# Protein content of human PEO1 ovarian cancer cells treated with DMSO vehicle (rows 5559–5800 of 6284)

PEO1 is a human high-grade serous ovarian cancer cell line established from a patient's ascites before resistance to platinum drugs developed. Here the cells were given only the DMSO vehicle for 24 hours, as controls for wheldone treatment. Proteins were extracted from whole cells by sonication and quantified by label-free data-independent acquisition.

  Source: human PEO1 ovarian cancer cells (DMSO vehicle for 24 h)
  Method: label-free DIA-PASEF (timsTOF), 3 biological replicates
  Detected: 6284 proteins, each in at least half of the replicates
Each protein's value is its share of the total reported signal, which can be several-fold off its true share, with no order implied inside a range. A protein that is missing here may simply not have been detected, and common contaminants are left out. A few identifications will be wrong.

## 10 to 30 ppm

| gene | accession | name |
| --- | --- | --- |
| AAR2 | Q9Y312 | Protein AAR2 homolog |
| ABHD5 | Q8WTS1 | 1-acylglycerol-3-phosphate O-acyltransferase ABHD5 |
| ABRAXAS1 | Q6UWZ7 | BRCA1-A complex subunit Abraxas 1 |
| ADGRG2 | Q8IZP9 | Adhesion G-protein coupled receptor G2 |
| AFTPH | Q6ULP2 | Aftiphilin |
| AGR2 | O95994 | Anterior gradient protein 2 homolog |
| AKTIP | Q9H8T0 | AKT-interacting protein |
| ALDH3B1 | P43353 | Aldehyde dehydrogenase family 3 member B1 |
| ANTKMT | Q9BQD7 | Adenine nucleotide translocase lysine N-methyltransferase |
| ANXA8/ANXA8L1 | P13928 | Annexin A8 |
| APPL2 | Q8NEU8 | DCC-interacting protein 13-beta |
| ARID4A | P29374 | AT-rich interactive domain-containing protein 4A |
| ARRB2 | P32121 | Beta-arrestin-2 |
| ASAP2 | O43150 | Arf-GAP with SH3 domain, ANK repeat and PH domain-containing protein 2 |
| ASDURF | L0R819 | ASNSD1 upstream open reading frame protein |
| ATF6 | P18850 | Cyclic AMP-dependent transcription factor ATF-6 alpha |
| ATG7 | O95352 | Ubiquitin-like modifier-activating enzyme ATG7 |
| ATP11A | P98196 | Phospholipid-transporting ATPase IH |
| B3GALNT2 | Q8NCR0 | UDP-GalNAc:beta-1,3-N-acetylgalactosaminyltransferase 2 |
| BCAR1 | P56945 | Breast cancer anti-estrogen resistance protein 1 |
| BCAR3 | O75815 | Breast cancer anti-estrogen resistance protein 3 |
| BCL10 | O95999 | B-cell lymphoma/leukemia 10 |
| BCL7B | Q9BQE9 | B-cell CLL/lymphoma 7 protein family member B |
| BIN3 | Q9NQY0 | Bridging integrator 3 |
| BMP2K | Q9NSY1 | BMP-2-inducible protein kinase |
| BMPR1A | P36894 | Bone morphogenetic protein receptor type-1A |
| BRAP | Q7Z569 | BRCA1-associated protein |
| BRD8 | Q9H0E9 | Bromodomain-containing protein 8 |
| C2CD5 | Q86YS7 | C2 domain-containing protein 5 |
| C3orf33 | Q6P1S2 | Protein C3orf33 |
| C5orf24 | Q7Z6I8 | UPF0461 protein C5orf24 |
| CABIN1 | Q9Y6J0 | Calcineurin-binding protein cabin-1 |
| CDK16 | Q00536 | Cyclin-dependent kinase 16 |
| CDK17 | Q00537 | Cyclin-dependent kinase 17 |
| CELF2 | O95319 | CUGBP Elav-like family member 2 |
| CEP170 | Q5SW79 | Centrosomal protein of 170 kDa |
| CFAP298 | P57076 | Cilia- and flagella-associated protein 298 |
| CHAC2 | Q8WUX2 | Glutathione-specific gamma-glutamylcyclotransferase 2 |
| CHCHD4 | Q8N4Q1 | Mitochondrial intermembrane space import and assembly protein 40 |
| CHM | P24386 | Rab proteins geranylgeranyltransferase component A 1 |
| CHST12 | Q9NRB3 | Carbohydrate sulfotransferase 12 |
| CLDND1 | Q9NY35 | Claudin domain-containing protein 1 |
| CLEC16A | Q2KHT3 | Protein CLEC16A |
| CNOT7 | Q9UIV1 | CCR4-NOT transcription complex subunit 7 |
| COL3A1 | P02461 | Collagen alpha-1(III) chain |
| COMMD5 | Q9GZQ3 | COMM domain-containing protein 5 |
| COX17 | Q14061 | Cytochrome c oxidase copper chaperone |
| CPEB3 | Q8NE35 | Cytoplasmic polyadenylation element-binding protein 3 |
| CRIM1 | Q9NZV1 | Cysteine-rich motor neuron 1 protein |
| CTBS | Q01459 | Di-N-acetylchitobiase |
| CTSV | O60911 | Cathepsin L2 |
| CYFIP2 | Q96F07 | Cytoplasmic FMR1-interacting protein 2 |
| CYP4F11 | Q9HBI6 | Cytochrome P450 4F11 |
| CYTH1 | Q15438 | Cytohesin-1 |
| DCP1A | Q9NPI6 | mRNA-decapping enzyme 1A |
| DCTN4 | Q9UJW0 | Dynactin subunit 4 |
| DNAJC30 | Q96LL9 | DnaJ homolog subfamily C member 30, mitochondrial |
| DOHH | Q9BU89 | Deoxyhypusine hydroxylase |
| EEF1AKMT4 | P0DPD7 | EEF1A lysine methyltransferase 4 |
| EFNB1 | P98172 | Ephrin-B1 |
| EHBP1L1 | Q8N3D4 | EH domain-binding protein 1-like protein 1 |
| ESPL1 | Q14674 | Separin |
| ESRRA | P11474 | Steroid hormone receptor ERR1 |
| F8 | P00451 | Coagulation factor VIII |
| FKBP7 | Q9Y680 | Peptidyl-prolyl cis-trans isomerase FKBP7 |
| FLVCR1 | Q9Y5Y0 | Choline/ethanolamine transporter FLVCR1 |
| FNTA | P49354 | Protein farnesyltransferase/geranylgeranyltransferase type-1 subunit alpha |
| FRA10AC1 | Q70Z53 | Protein FRA10AC1 |
| GAN | Q9H2C0 | Gigaxonin |
| GATAD1 | Q8WUU5 | GATA zinc finger domain-containing protein 1 |
| GEMIN6 | Q8WXD5 | Gem-associated protein 6 |
| GFER | P55789 | FAD-linked sulfhydryl oxidase ALR |
| GNA12 | Q03113 | Guanine nucleotide-binding protein subunit alpha-12 |
| GOLPH3L | Q9H4A5 | Golgi phosphoprotein 3-like |
| GRAMD1B | Q3KR37 | Protein Aster-B |
| GTF2F2 | P13984 | General transcription factor IIF subunit 2 |
| GTF2H4 | Q92759 | General transcription factor IIH subunit 4 |
| GTPBP1 | O00178 | GTP-binding protein 1 |
| GTSE1 | Q9NYZ3 | G2 and S phase-expressed protein 1 |
| HABP4 | Q5JVS0 | Intracellular hyaluronan-binding protein 4 |
| HACD1 | B0YJ81 | Very-long-chain (3R)-3-hydroxyacyl-CoA dehydratase 1 |
| HCFC2 | Q9Y5Z7 | Host cell factor 2 |
| HMBS | P08397 | Porphobilinogen deaminase |
| HMCES | Q96FZ2 | Abasic site processing protein HMCES |
| HMGN1 | P05114 | Non-histone chromosomal protein HMG-14 |
| ICE2 | Q659A1 | Little elongation complex subunit 2 |
| IFI35 | P80217 | Interferon-induced 35 kDa protein |
| IFIT5 | Q13325 | Interferon-induced protein with tetratricopeptide repeats 5 |
| ING1 | Q9UK53 | Inhibitor of growth protein 1 |
| INTS15 | Q96N11 | Integrator complex subunit 15 |
| IRAK1 | P51617 | Interleukin-1 receptor-associated kinase 1 |
| IRF3 | Q14653 | Interferon regulatory factor 3 |
| ITGA7 | Q13683 | Integrin alpha-7 |
| JPH1 | Q9HDC5 | Junctophilin-1 |
| KAT6B | Q8WYB5 | Histone acetyltransferase KAT6B |
| KCTD10 | Q9H3F6 | BTB/POZ domain-containing adapter for CUL3-mediated RhoA degradation protein 3 |
| KHDC4 | Q7Z7F0 | KH homology domain-containing protein 4 |
| KMT5A | Q9NQR1 | N-lysine methyltransferase KMT5A |
| LETMD1 | Q6P1Q0 | LETM1 domain-containing protein 1 |
| LIMK2 | P53671 | LIM domain kinase 2 |
| LMTK2 | Q8IWU2 | Serine/threonine-protein kinase LMTK2 |
| LPIN1 | Q14693 | Phosphatidate phosphatase LPIN1 |
| LRRC41 | Q15345 | Leucine-rich repeat-containing protein 41 |
| LRRC42 | Q9Y546 | Leucine-rich repeat-containing protein 42 |
| LUM | P51884 | Lumican |
| MAP2K3 | P46734 | Dual specificity mitogen-activated protein kinase kinase 3 |
| MARCHF6 | O60337 | E3 ubiquitin-protein ligase MARCHF6 |
| MARCKSL1 | P49006 | MARCKS-related protein |
| MBTPS2 | O43462 | Membrane-bound transcription factor site-2 protease |
| MCL1 | Q07820 | Induced myeloid leukemia cell differentiation protein Mcl-1 |
| MED19 | A0JLT2 | Mediator of RNA polymerase II transcription subunit 19 |
| MED31 | Q9Y3C7 | Mediator of RNA polymerase II transcription subunit 31 |
| MELTF | P08582 | Melanotransferrin |
| METAP1D | Q6UB28 | Methionine aminopeptidase 1D, mitochondrial |
| MIGA1 | Q8NAN2 | Mitoguardin 1 |
| MINK1 | Q8N4C8 | Misshapen-like kinase 1 |
| MPHOSPH6 | Q99547 | M-phase phosphoprotein 6 |
| MSTO1 | Q9BUK6 | Protein misato homolog 1 |
| MTMR6 | Q9Y217 | Phosphatidylinositol-3,5-bisphosphate 3-phosphatase MTMR6 |
| MYD88 | Q99836 | Myeloid differentiation primary response protein MyD88 |
| MYL4 | P12829 | Myosin light chain 4 |
| NDE1 | Q9NXR1 | Nuclear distribution protein nudE homolog 1 |
| NDST1 | P52848 | Bifunctional heparan sulfate N-deacetylase/N-sulfotransferase 1 |
| NEO1 | Q92859 | Neogenin |
| NFATC2IP | Q8NCF5 | NFATC2-interacting protein |
| NFX1 | Q12986 | Transcriptional repressor NF-X1 |
| NOL4L | Q96MY1 | Nucleolar protein 4-like |
| NOPCHAP1 | Q8N5I9 | NOP protein chaperone 1 |
| NSD1 | Q96L73 | Histone-lysine N-methyltransferase, H3 lysine-36 specific |
| NUBP1 | P53384 | Cytosolic Fe-S cluster assembly factor NUBP1 |
| NUDT4 | Q9NZJ9 | Diphosphoinositol polyphosphate phosphohydrolase 2 |
| NUDT8 | Q8WV74 | Mitochondrial coenzyme A diphosphatase NUDT8 |
| PAK1 | Q13153 | Serine/threonine-protein kinase PAK 1 |
| PALM | O75781 | Paralemmin-1 |
| PDLIM2 | Q96JY6 | PDZ and LIM domain protein 2 |
| PET117 | Q6UWS5 | Protein PET117 homolog, mitochondrial |
| PHACTR4 | Q8IZ21 | Phosphatase and actin regulator 4 |
| PHF23 | Q9BUL5 | PHD finger protein 23 |
| PHLDA2 | Q53GA4 | Pleckstrin homology-like domain family A member 2 |
| PIK3C3 | Q8NEB9 | Phosphatidylinositol 3-kinase catalytic subunit type 3 |
| PLD1 | Q13393 | Phospholipase D1 |
| PLEK2 | Q9NYT0 | Pleckstrin-2 |
| PLEKHA1 | Q9HB21 | Pleckstrin homology domain-containing family A member 1 |
| PLEKHO2 | Q8TD55 | Pleckstrin homology domain-containing family O member 2 |
| PLXDC2 | Q6UX71 | Plexin domain-containing protein 2 |
| POLR2K | P53803 | DNA-directed RNA polymerases I, II, and III subunit RPABC4 |
| POLR3E | Q9NVU0 | DNA-directed RNA polymerase III subunit RPC5 |
| POP5 | Q969H6 | Ribonuclease P/MRP protein subunit POP5 |
| PPM1B | O75688 | Protein phosphatase 1B |
| PPM1H | Q9ULR3 | Protein phosphatase 1H |
| PPP1R2 | P41236 | Protein phosphatase inhibitor 2 |
| PPP2CB | P62714 | Serine/threonine-protein phosphatase 2A catalytic subunit beta isoform |
| PRKAR2B | P31323 | cAMP-dependent protein kinase type II-beta regulatory subunit |
| PRXL2B | Q8TBF2 | Prostamide/prostaglandin F synthase |
| PSMD10 | O75832 | 26S proteasome non-ATPase regulatory subunit 10 |
| PTDSS2 | Q9BVG9 | Phosphatidylserine synthase 2 |
| QRICH1 | Q2TAL8 | Transcriptional regulator QRICH1 |
| RAB20 | Q9NX57 | Ras-related protein Rab-20 |
| RABEPK | Q7Z6M1 | Rab9 effector protein with kelch motifs |
| RABGGTA | Q92696 | Geranylgeranyl transferase type-2 subunit alpha |
| RALBP1 | Q15311 | RalA-binding protein 1 |
| RALGAPB | Q86X10 | Ral GTPase-activating protein subunit beta |
| RANBP9 | Q96S59 | Ran-binding protein 9 |
| RAVER2 | Q9HCJ3 | Ribonucleoprotein PTB-binding 2 |
| RCN3 | Q96D15 | Reticulocalbin-3 |
| RCOR3 | Q9P2K3 | REST corepressor 3 |
| RHOB | P62745 | Rho-related GTP-binding protein RhoB |
| RHOBTB3 | O94955 | Rho-related BTB domain-containing protein 3 |
| RIOK1 | Q9BRS2 | Serine/threonine-protein kinase RIO1 |
| RLF | Q13129 | Zinc finger protein Rlf |
| RMC1 | Q96DM3 | Regulator of MON1-CCZ1 complex |
| ROBO1 | Q9Y6N7 | Roundabout homolog 1 |
| RTL8B | Q17RB0 | Retrotransposon Gag-like protein 8B |
| RWDD4 | Q6NW29 | RWD domain-containing protein 4 |
| RXRA | P19793 | Retinoic acid receptor RXR-alpha |
| SCAI | Q8N9R8 | Protein SCAI |
| SCLY | Q96I15 | Selenocysteine lyase |
| SCRN2 | Q96FV2 | Secernin-2 |
| SELENOH | Q8IZQ5 | Selenoprotein H |
| SELENOO | Q9BVL4 | Protein adenylyltransferase SelO, mitochondrial |
| SERPINB1 | P30740 | Leukocyte elastase inhibitor |
| SERPINB8 | P50452 | Serpin B8 |
| SETX | Q7Z333 | Probable helicase senataxin |
| SFXN2 | Q96NB2 | Sideroflexin-2 |
| SGMS2 | Q8NHU3 | Phosphatidylcholine:ceramide cholinephosphotransferase 2 |
| SLC1A3 | P43003 | Excitatory amino acid transporter 1 |
| SLC25A36 | Q96CQ1 | Solute carrier family 25 member 36 |
| SLC27A1 | Q6PCB7 | Long-chain fatty acid transport protein 1 |
| SLC33A1 | O00400 | Acetyl-coenzyme A transporter 1 |
| SLC41A3 | Q96GZ6 | Solute carrier family 41 member 3 |
| SLC67A1 | Q96BI1 | Solute carrier family 67 member A1 |
| SLC6A9 | P48067 | Sodium- and chloride-dependent glycine transporter 1 |
| SLC7A11 | Q9UPY5 | Cystine/glutamate transporter |
| SLFN5 | Q08AF3 | Schlafen family member 5 |
| SLIT2 | O94813 | Slit homolog 2 protein |
| SMG8 | Q8ND04 | Nonsense-mediated mRNA decay factor SMG8 |
| SNRNP35 | Q16560 | U11/U12 small nuclear ribonucleoprotein 35 kDa protein |
| SNX18 | Q96RF0 | Sorting nexin-18 |
| SNX7 | Q9UNH6 | Sorting nexin-7 |
| SP110 | Q9HB58 | Sp110 nuclear body protein |
| SPINDOC | Q9BUA3 | Spindlin interactor and repressor of chromatin-binding protein |
| SPRED2 | Q7Z698 | Sprouty-related, EVH1 domain-containing protein 2 |
| SPRY4 | Q9C004 | Protein sprouty homolog 4 |
| STAT6 | P42226 | Signal transducer and activator of transcription 6 |
| STK26 | Q9P289 | Serine/threonine-protein kinase 26 |
| STRIP1 | Q5VSL9 | Striatin-interacting protein 1 |
| STXBP1 | P61764 | Syntaxin-binding protein 1 |
| TAB2 | Q9NYJ8 | TGF-beta-activated kinase 1 and MAP3K7-binding protein 2 |
| TAF1 | P21675 | Transcription initiation factor TFIID subunit 1 |
| TAF5 | Q15542 | Transcription initiation factor TFIID subunit 5 |
| TDP2 | O95551 | Tyrosyl-DNA phosphodiesterase 2 |
| TGFBI | Q15582 | Transforming growth factor-beta-induced protein ig-h3 |
| TINAGL1 | Q9GZM7 | Tubulointerstitial nephritis antigen-like |
| TLE3 | Q04726 | Transducin-like enhancer protein 3 |
| TP53BP2 | Q13625 | Apoptosis-stimulating of p53 protein 2 |
| TRIM16 | O95361 | Tripartite motif-containing protein 16 |
| TRIOBP | Q9H2D6 | TRIO and F-actin-binding protein |
| TTC4 | O95801 | Tetratricopeptide repeat protein 4 |
| TXNDC11 | Q6PKC3 | Thioredoxin domain-containing protein 11 |
| TXNL4A | P83876 | Thioredoxin-like protein 4A |
| UBAC1 | Q9BSL1 | Ubiquitin-associated domain-containing protein 1 |
| UBIAD1 | Q9Y5Z9 | UbiA prenyltransferase domain-containing protein 1 |
| UBTD2 | Q8WUN7 | Ubiquitin domain-containing protein 2 |
| UQCC4 | Q4G0I0 | Ubiquinol-cytochrome c reductase complex assembly factor 4 |
| USF1 | P22415 | Upstream stimulatory factor 1 |
| USP30 | Q70CQ3 | Ubiquitin carboxyl-terminal hydrolase 30 |
| VPS26B | Q4G0F5 | Vacuolar protein sorting-associated protein 26B |
| VPS33B | Q9H267 | Vacuolar protein sorting-associated protein 33B |
| VPS36 | Q86VN1 | Vacuolar protein-sorting-associated protein 36 |
| WAC | Q9BTA9 | WW domain-containing adapter protein with coiled-coil |
| WASH3P/WASH2P | C4AMC7 | Putative WAS protein family homolog 3 |
| WDR13 | Q9H1Z4 | WD repeat-containing protein 13 |
| WDR7 | Q9Y4E6 | WD repeat-containing protein 7 |
| WWC1 | Q8IX03 | Protein KIBRA |
| ZDHHC20 | Q5W0Z9 | Palmitoyltransferase ZDHHC20 |
| ZNF143 | P52747 | Zinc finger protein 143 |
| ZNF277 | Q9NRM2 | Zinc finger protein 277 |
| ZNF280D | Q6N043 | Zinc finger protein 280D |
| ZNF451 | Q9Y4E5 | E3 SUMO-protein ligase ZNF451 |
| ZNF598 | Q86UK7 | E3 ubiquitin-protein ligase ZNF598 |
| ZNF646 | O15015 | Zinc finger protein 646 |
| ZWILCH | Q9H900 | Protein zwilch homolog |